CL 72:9

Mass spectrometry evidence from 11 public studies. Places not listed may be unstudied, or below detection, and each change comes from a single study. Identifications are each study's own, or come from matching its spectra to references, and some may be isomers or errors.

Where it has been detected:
* heart (Mus musculus) — 2 studies
* skeletal muscle (Homo sapiens) — 1 study
* muscle (Homo sapiens) — 1 study
* tongue (Homo sapiens) — 1 study
* BT-549 cells (Homo sapiens) — 1 study
* RCC4 cells (Homo sapiens) — 1 study
* sciatic nerve (Mus musculus) — 1 study
* liver (Mus musculus) — 1 study
* skeletal muscle (Mus musculus) — 1 study
* kidney (Mus musculus) — 1 study
* inguinal adipose tissue (Mus musculus) — 1 study
* perigonadal adipose tissue (Mus musculus) — 1 study

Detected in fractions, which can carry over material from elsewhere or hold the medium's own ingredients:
* gastrocnemius muscle, mitochondria (Rattus norvegicus) — 1 study

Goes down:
* femoral muscle of male C57BL/6J mice; aged (112 weeks) vs young (8 weeks): 2.5× (n=5)